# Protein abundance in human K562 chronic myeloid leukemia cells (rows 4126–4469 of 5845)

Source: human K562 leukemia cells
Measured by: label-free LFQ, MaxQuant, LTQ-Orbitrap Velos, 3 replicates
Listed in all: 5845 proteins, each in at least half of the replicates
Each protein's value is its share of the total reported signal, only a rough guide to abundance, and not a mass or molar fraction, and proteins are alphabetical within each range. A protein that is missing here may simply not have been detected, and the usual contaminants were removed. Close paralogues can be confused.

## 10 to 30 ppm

| symbol | protein |
| --- | --- |
| ABCA3 | Phospholipid-transporting ATPase ABCA3 |
| ABLIM1 | Actin-binding LIM protein 1 |
| ACTR6 | Actin-related protein 6 |
| ACTR8 | Actin-related protein 8 |
| AGRN | Agrin |
| AKT1 | RAC-alpha serine/threonine-protein kinase |
| AKTIP | AKT-interacting protein |
| ALG10/ALG10B | Dol-P-Glc:Glc(2)Man(9)GlcNAc(2)-PP-Dol alpha-1,2-glucosyltransferase |
| ALG11 | GDP-Man:Man(3)GlcNAc(2)-PP-Dol alpha-1,2-mannosyltransferase |
| ALG3 | Dol-P-Man:Man(5)GlcNAc(2)-PP-Dol alpha-1,3-mannosyltransferase |
| ALKBH2 | DNA oxidative demethylase ALKBH2 |
| AMPD3 | AMP deaminase 3 |
| ANKRD27 | Ankyrin repeat domain-containing protein 27 |
| ANO6 | Anoctamin-6 |
| AP3S1 | AP-3 complex subunit sigma-1 |
| AP4E1 | AP-4 complex subunit epsilon-1 |
| AP5M1 | AP-5 complex subunit mu-1 |
| APAF1 | Apoptotic protease-activating factor 1 |
| APOE | Apolipoprotein E |
| APP | Amyloid-beta precursor protein |
| ARHGEF16 | Rho guanine nucleotide exchange factor 16 |
| ARL6 | ADP-ribosylation factor-like protein 6 |
| ARL6IP4 | ADP-ribosylation factor-like protein 6-interacting protein 4 |
| ARL6IP5 | PRA1 family protein 3 |
| B4DRA4 | Protein CUSTOS |
| BAP1 | Ubiquitin carboxyl-terminal hydrolase BAP1 |
| BAX | Apoptosis regulator BAX |
| BCKDHB | 2-oxoisovalerate dehydrogenase subunit beta, mitochondrial |
| BCL7C | B-cell CLL/lymphoma 7 protein family member C |
| BIRC2 | Baculoviral IAP repeat-containing protein 2 |
| BRCC3 | Lys-63-specific deubiquitinase BRCC36 |
| BRWD1 | Bromodomain and WD repeat-containing protein 1 |
| BST2 | Bone marrow stromal antigen 2 |
| C2CD2 | C2 domain-containing protein 2 |
| C5orf22 | UPF0489 protein C5orf22 |
| CALCOCO2 | Calcium-binding and coiled-coil domain-containing protein 2 |
| CAPG | Macrophage-capping protein |
| CBLL1 | E3 ubiquitin-protein ligase Hakai |
| CBX8 | Chromobox protein homolog 8 |
| CCDC86 | Coiled-coil domain-containing protein 86 |
| CCNL1 | Cyclin-L1 |
| CD55 | Complement decay-accelerating factor |
| CDCA7 | Cell division cycle-associated protein 7 |
| CDK7 | Cyclin-dependent kinase 7 |
| CEMIP2 | Cell surface hyaluronidase CEMIP2 |
| CETN2 | Centrin-2 |
| CETN3 | Centrin-3 |
| CHMP2A | Charged multivesicular body protein 2a |
| CHMP4A | Charged multivesicular body protein 4a |
| CHMP6 | Charged multivesicular body protein 6 |
| CNN2 | Calponin-2 |
| CNOT4 | CCR4-NOT transcription complex subunit 4 |
| COG5 | Conserved oligomeric Golgi complex subunit 5 |
| COQ5 | 2-methoxy-6-polyprenyl-1,4-benzoquinol methylase, mitochondrial |
| COQ8B | Atypical kinase COQ8B, mitochondrial |
| COQ9 | Ubiquinone biosynthesis protein COQ9, mitochondrial |
| CPNE8 | Copine-8 |
| CRELD2 | Protein disulfide isomerase CRELD2 |
| CT45A2/CT45A1/CT45A3 | Cancer/testis antigen family 45 member A2 |
| CTDP1 | RNA polymerase II subunit A C-terminal domain phosphatase |
| CTNNAL1 | Alpha-catulin |
| CWC15 | Spliceosome-associated protein CWC15 homolog |
| CXorf38 | Uncharacterized protein CXorf38 |
| CXXC1 | CXXC-type zinc finger protein 1 |
| D2HGDH | D-2-hydroxyglutarate dehydrogenase, mitochondrial |
| DAGLB | Diacylglycerol lipase-beta |
| DDB2 | DNA damage-binding protein 2 |
| DEGS1 | Sphingolipid delta(4)-desaturase DES1 |
| DERA | Deoxyribose-phosphate aldolase |
| DHRS11 | Dehydrogenase/reductase SDR family member 11 |
| DHRS13 | Dehydrogenase/reductase SDR family member 13 |
| DHX35 | Probable ATP-dependent RNA helicase DHX35 |
| DIP2A | Disco-interacting protein 2 homolog A |
| DMXL2 | DmX-like protein 2 |
| DNAJC17 | DnaJ homolog subfamily C member 17 |
| DNTTIP1 | Deoxynucleotidyltransferase terminal-interacting protein 1 |
| DSN1 | Kinetochore-associated protein DSN1 homolog |
| DST | Dystonin |
| DUS2 | tRNA-dihydrouridine(20) synthase [NAD(P)+]-like |
| EIF1B | Eukaryotic translation initiation factor 1b |
| ELL | RNA polymerase II elongation factor ELL |
| EPHA2 | Ephrin type-A receptor 2 |
| ERCC5 | DNA excision repair protein ERCC-5 |
| EXD2 | Exonuclease 3'-5' domain-containing protein 2 |
| FAM118A | Protein FAM118A |
| FAM3C | Protein FAM3C |
| FBH1 | F-box DNA helicase 1 |
| FNTB | Protein farnesyltransferase subunit beta |
| FYCO1 | FYVE and coiled-coil domain-containing protein 1 |
| GAGE7/GAGE12J | G antigen 7 |
| GALNS | N-acetylgalactosamine-6-sulfatase |
| GAN | Gigaxonin |
| GATA1 | Erythroid transcription factor |
| GBA1 | Lysosomal acid glucosylceramidase |
| GCC1 | GRIP and coiled-coil domain-containing protein 1 |
| GGA3 | ADP-ribosylation factor-binding protein GGA3 |
| GID4 | Glucose-induced degradation protein 4 homolog |
| GLA | Alpha-galactosidase A |
| GLRX5 | Glutaredoxin-related protein 5, mitochondrial |
| GLTP | Glycolipid transfer protein |
| GMPPB | Mannose-1-phosphate guanylyltransferase catalytic subunit beta |
| GNAQ | Guanine nucleotide-binding protein G(q) subunit alpha |
| GNG5 | Guanine nucleotide-binding protein G(I)/G(S)/G(O) subunit gamma-5 |
| GNS | N-acetylglucosamine-6-sulfatase |
| GOLIM4 | Golgi integral membrane protein 4 |
| GPAT4 | Glycerol-3-phosphate acyltransferase 4 |
| GPATCH4 | G patch domain-containing protein 4 |
| GPHN | Gephyrin |
| GPN3 | GPN-loop GTPase 3 |
| GSTM1 | Glutathione S-transferase Mu 1 |
| GSTT1 | Glutathione S-transferase theta-1 |
| GTF2H3 | General transcription factor IIH subunit 3 |
| GTPBP3 | 5-taurinomethyluridine-[tRNA] synthase subunit GTPB3, mitochondrial |
| HACL1 | 2-hydroxyacyl-CoA lyase 1 |
| HAGH | Hydroxyacylglutathione hydrolase, mitochondrial |
| HARS2 | Histidine--tRNA ligase, mitochondrial |
| HDAC8 | Histone deacetylase 8 |
| HDHD3 | Haloacid dehalogenase-like hydrolase domain-containing protein 3 |
| HEATR5A | HEAT repeat-containing protein 5A |
| HEATR5B | HEAT repeat-containing protein 5B |
| HMG20B | SWI/SNF-related matrix-associated actin-dependent regulator of chromatin subfamily E member 1-related |
| HMGB3 | High mobility group protein B3 |
| HMGCR | 3-hydroxy-3-methylglutaryl-coenzyme A reductase |
| HMGN1 | Non-histone chromosomal protein HMG-14 |
| HPS6 | BLOC-2 complex member HPS6 |
| HSPA13 | Heat shock 70 kDa protein 13 |
| HYCC1 | Hyccin |
| IBTK | Inhibitor of Bruton tyrosine kinase |
| IFRD2 | Interferon-related developmental regulator 2 |
| IKBKB | Inhibitor of nuclear factor kappa-B kinase subunit beta |
| INF2 | Inverted formin-2 |
| INPP4A | Inositol polyphosphate-4-phosphatase type I A |
| IRAG2 | Inositol 1,4,5-triphosphate receptor associated 2 |
| ISCA2 | Iron-sulfur cluster assembly 2 homolog, mitochondrial |
| ISCU | Iron-sulfur cluster assembly enzyme ISCU |
| ITGB3BP | Centromere protein R |
| ITPRID2 | Protein ITPRID2 |
| KATNA1 | Katanin p60 ATPase-containing subunit A1 |
| KDM4A | Lysine-specific demethylase 4A |
| KGD4 | Alpha-ketoglutarate dehydrogenase component 4 |
| KIF1A | Kinesin-like protein KIF1A |
| KIF3A | Kinesin-like protein KIF3A |
| LDLR | Low-density lipoprotein receptor |
| LIMD1 | LIM domain-containing protein 1 |
| LRCH4 | Leucine-rich repeat and calponin homology domain-containing protein 4 |
| LRRC8A | Volume-regulated anion channel subunit LRRC8A |
| LSM7 | U6 snRNA-associated Sm-like protein LSm7 |
| LSR | Lipolysis-stimulated lipoprotein receptor |
| LUC7L | Putative RNA-binding protein Luc7-like 1 |
| LUZP1 | Leucine zipper protein 1 |
| LYPLAL1 | Lysophospholipase-like protein 1 |
| MAIP1 | m-AAA protease-interacting protein 1, mitochondrial |
| MALSU1 | Mitochondrial assembly of ribosomal large subunit protein 1 |
| MAN1A1 | Mannosyl-oligosaccharide 1,2-alpha-mannosidase IA |
| MANBA | Beta-mannosidase |
| MAP1LC3B2/MAP1LC3B | Microtubule-associated protein 1 light chain 3 beta 2 |
| MAP7 | Ensconsin |
| MAPKAP1 | Target of rapamycin complex 2 subunit MAPKAP1 |
| MARF1 | Meiosis regulator and mRNA stability factor 1 |
| MBD4 | Methyl-CpG-binding domain protein 4 |
| MCM10 | Protein MCM10 homolog |
| MCU | Calcium uniporter protein, mitochondrial |
| MCUR1 | Mitochondrial calcium uniporter regulator 1 |
| MED16 | Mediator of RNA polymerase II transcription subunit 16 |
| MED20 | Mediator of RNA polymerase II transcription subunit 20 |
| METTL16 | RNA N(6)-adenosine-methyltransferase METTL16 |
| MIS12 | Protein MIS12 homolog |
| MLLT1 | Protein ENL |
| MMS22L | Protein MMS22-like |
| MMTAG2 | Multiple myeloma tumor-associated protein 2 |
| MOB2 | MOB kinase activator 2 |
| MPDU1 | Mannose-P-dolichol utilization defect 1 protein |
| MRPL23 | Large ribosomal subunit protein uL23m |
| MRPL46 | Large ribosomal subunit protein mL46 |
| MRPL47 | Large ribosomal subunit protein uL29m |
| MRPL57 | Large ribosomal subunit protein mL63 |
| MSRA | Mitochondrial peptide methionine sulfoxide reductase |
| MTERF1 | Transcription termination factor 1, mitochondrial |
| MTO1 | 5-taurinomethyluridine-[tRNA] synthase subunit MTO1, mitochondrial |
| MYL6B | Myosin light chain 6B |
| MYO1E | Unconventional myosin-Ie |
| N4BP1 | NEDD4-binding protein 1 |
| NAA30 | N-alpha-acetyltransferase 30 |
| NADK | NAD kinase |
| NAGLU | Alpha-N-acetylglucosaminidase |
| NCOA3 | Nuclear receptor coactivator 3 |
| NDOR1 | NADPH-dependent diflavin oxidoreductase 1 |
| NEK1 | Serine/threonine-protein kinase Nek1 |
| NEPRO | Nucleolus and neural progenitor protein |
| NFX1 | Transcriptional repressor NF-X1 |
| NKAP | NF-kappa-B-activating protein |
| NME7 | Nucleoside diphosphate kinase homolog 7 |
| NPC2 | NPC intracellular cholesterol transporter 2 |
| NSD3 | Histone-lysine N-methyltransferase NSD3 |
| NT5C3B | 7-methylguanosine phosphate-specific 5'-nucleotidase |
| NT5DC3 | 5'-nucleotidase domain-containing protein 3 |
| NTAQ1 | Protein N-terminal glutamine amidohydrolase |
| OMA1 | Metalloendopeptidase OMA1, mitochondrial |
| OSBPL2 | Oxysterol-binding protein-related protein 2 |
| OTUD5 | OTU domain-containing protein 5 |
| PANK2 | Pantothenate kinase 2, mitochondrial |
| PARL | Presenilin-associated rhomboid-like protein, mitochondrial |
| PATJ | InaD-like protein |
| PAXX | Protein PAXX |
| PCNX3 | Pecanex-like protein 3 |
| PDZD8 | PDZ domain-containing protein 8 |
| PEX12 | Peroxisome assembly protein 12 |
| PEX6 | Peroxisomal ATPase PEX6 |
| PHF2 | Lysine-specific demethylase PHF2 |
| PHF8 | Histone lysine demethylase PHF8 |
| PHKA2 | Phosphorylase b kinase regulatory subunit alpha, liver isoform |
| PI4KB | Phosphatidylinositol 4-kinase beta |
| PIGT | GPI-anchor transamidase component PIGT |
| PIK3R2 | Phosphatidylinositol 3-kinase regulatory subunit beta |
| PIKFYVE | 1-phosphatidylinositol 3-phosphate 5-kinase |
| PIP4K2B | Phosphatidylinositol 5-phosphate 4-kinase type-2 beta |
| PLEKHA2 | Pleckstrin homology domain-containing family A member 2 |
| PLEKHG3 | Pleckstrin homology domain-containing family G member 3 |
| POFUT2 | GDP-fucose protein O-fucosyltransferase 2 |
| POLD3 | DNA polymerase delta subunit 3 |
| POLE3 | DNA polymerase epsilon subunit 3 |
| POLG2 | DNA polymerase subunit gamma-2 |
| POLR3H | DNA-directed RNA polymerase III subunit RPC8 |
| POMGNT2 | Protein O-linked-mannose beta-1,4-N-acetylglucosaminyltransferase 2 |
| PON2 | Serum paraoxonase/arylesterase 2 |
| POT1 | Protection of telomeres protein 1 |
| POU2F1 | POU domain, class 2, transcription factor 1 |
| PPCS | Phosphopantothenate--cysteine ligase |
| PPP1R2/PPP1R2B | Protein phosphatase inhibitor 2 |
| PPP1R21 | Protein phosphatase 1 regulatory subunit 21 |
| PPP1R9A | Neurabin-1 |
| PPP1R9B | Neurabin-2 |
| PQBP1 | Polyglutamine-binding protein 1 |
| PRIM2 | DNA primase large subunit |
| PRR14L | Protein PRR14L |
| PTMA | Prothymosin alpha |
| PTPN12 | Tyrosine-protein phosphatase non-receptor type 12 |
| PUS3 | tRNA pseudouridine(38/39) synthase |
| QRSL1 | Glutamyl-tRNA(Gln) amidotransferase subunit A, mitochondrial |
| RAB13 | Ras-related protein Rab-13 |
| RABEP2 | Rab GTPase-binding effector protein 2 |
| RABGEF1 | Rab5 GDP/GTP exchange factor |
| RAI1 | Retinoic acid-induced protein 1 |
| RALBP1 | RalA-binding protein 1 |
| RALGAPA1 | Ral GTPase-activating protein subunit alpha-1 |
| RALGAPB | Ral GTPase-activating protein subunit beta |
| RECQL4 | ATP-dependent DNA helicase Q4 |
| REEP3 | Receptor expression-enhancing protein 3 |
| RELCH | RAB11-binding protein RELCH |
| RHPN2 | Rhophilin-2 |
| RIOX1 | Ribosomal oxygenase 1 |
| RMND1 | Required for meiotic nuclear division protein 1 homolog |
| RNF14 | E3 ubiquitin-protein ligase RNF14 |
| RNF181 | E3 ubiquitin-protein ligase RNF181 |
| RNF2 | E3 ubiquitin-protein ligase RING2 |
| ROMO1 | Reactive oxygen species modulator 1 |
| RPP38 | Ribonuclease P protein subunit p38 |
| RPS6KC1 | Ribosomal protein S6 kinase delta-1 |
| RRM2B | Ribonucleoside-diphosphate reductase subunit M2 B |
| RRP15 | RRP15-like protein |
| RSBN1L | Lysine-specific demethylase RSBN1L |
| RSRC2 | Arginine/serine-rich coiled-coil protein 2 |
| RUSF1 | RUS family member 1 |
| SACS | Sacsin |
| SAMD4B | Protein Smaug homolog 2 |
| SEC61G | Protein transport protein Sec61 subunit gamma |
| SEPHS2 | Selenide, water dikinase 2 |
| SFT2D3 | Vesicle transport protein SFT2C |
| SGTB | Small glutamine-rich tetratricopeptide repeat-containing protein beta |
| SIGMAR1 | Sigma non-opioid intracellular receptor 1 |
| SIK3 | Serine/threonine-protein kinase SIK3 |
| SIL1 | Nucleotide exchange factor SIL1 |
| SIN3B | Paired amphipathic helix protein Sin3b |
| SLC10A7 | Sodium/bile acid cotransporter 7 |
| SLC25A17 | Peroxisomal membrane protein PMP34 |
| SLC25A19 | Mitochondrial thiamine pyrophosphate carrier |
| SLC25A4 | ADP/ATP translocase 1 |
| SLC29A1 | Equilibrative nucleoside transporter 1 |
| SLC44A1 | Choline transporter-like protein 1 |
| SMARCA2 | SWI/SNF-related matrix-associated actin-dependent regulator of chromatin subfamily A member 2 |
| SMARCAL1 | SWI/SNF-related matrix-associated actin-dependent regulator of chromatin subfamily A-like protein 1 |
| SMN1 | Survival motor neuron protein |
| SMTN | Smoothelin |
| SMYD3 | Histone-lysine N-methyltransferase SMYD3 |
| SPG11 | Spatacsin |
| SPICE1 | Spindle and centriole-associated protein 1 |
| SPTY2D1 | Protein SPT2 homolog |
| SRP19 | Signal recognition particle 19 kDa protein |
| STK3 | Serine/threonine-protein kinase 3 |
| STK38L | Serine/threonine-protein kinase 38-like |
| STOM | Stomatin |
| STX18 | Syntaxin-18 |
| STX5 | Syntaxin-5 |
| STX7 | Syntaxin-7 |
| SUDS3 | Sin3 histone deacetylase corepressor complex component SDS3 |
| SYNJ2 | Synaptojanin-2 |
| SYNRG | Synergin gamma |
| TADA3 | Transcriptional adapter 3 |
| TATDN3 | Deoxyribonuclease TATDN3 |
| TBC1D1 | TBC1 domain family member 1 |
| TENT4B | Terminal nucleotidyltransferase 4B |
| TESC | Calcineurin B homologous protein 3 |
| TGS1 | Trimethylguanosine synthase |
| THEM4 | Acyl-coenzyme A thioesterase THEM4 |
| THEMIS2 | Protein THEMIS2 |
| TIMMDC1 | Complex I assembly factor TIMMDC1, mitochondrial |
| TMBIM1 | Protein lifeguard 3 |
| TMEM126A | Transmembrane protein 126A |
| TMEM126B | Complex I assembly factor TMEM126B, mitochondrial |
| TMEM33 | Transmembrane protein 33 |
| TMEM87B | Transmembrane protein 87B |
| TMEM97 | Sigma intracellular receptor 2 |
| TNFRSF10A | Tumor necrosis factor receptor superfamily member 10A |
| TOP3A | DNA topoisomerase 3-alpha |
| TOR4A | Torsin-4A |
| TRIM27 | Zinc finger protein RFP |
| TRMU | Mitochondrial tRNA-specific 2-thiouridylase 1 |
| TRPS1 | Zinc finger transcription factor Trps1 |
| TRUB1 | Pseudouridylate synthase TRUB1 |
| TSC1 | Hamartin |
| TSC2 | Tuberin |
| TSC22D2 | TSC22 domain family protein 2 |
| TSEN54 | tRNA-splicing endonuclease subunit Sen54 |
| TTC7B | Tetratricopeptide repeat protein 7B |
| TUBGCP3 | Gamma-tubulin complex component 3 |
| TXNDC15 | Thioredoxin domain-containing protein 15 |
| UBAP1 | Ubiquitin-associated protein 1 |
| UBE2Q1 | Ubiquitin-conjugating enzyme E2 Q1 |
| UBL5 | Ubiquitin-like protein 5 |
| UQCC1 | Ubiquinol-cytochrome c reductase complex assembly factor 1 |
| UQCR10 | Cytochrome b-c1 complex subunit 9 |
| USP25 | Ubiquitin carboxyl-terminal hydrolase 25 |
| VANGL1 | Vang-like protein 1 |
| VPS51 | Vacuolar protein sorting-associated protein 51 homolog |
| VRK3 | Serine/threonine-protein kinase VRK3 |
| WDR73 | Integrator complex assembly factor WDR73 |
| WDR89 | WD repeat-containing protein 89 |
| WIZ | Protein Wiz |
| WNK2 | Serine/threonine-protein kinase WNK2 |
| XPO6 | Exportin-6 |
| XRCC4 | DNA repair protein XRCC4 |
| YIPF5 | Protein YIPF5 |
| ZNF592 | Zinc finger protein 592 |
| ZNF644 | Zinc finger protein 644 |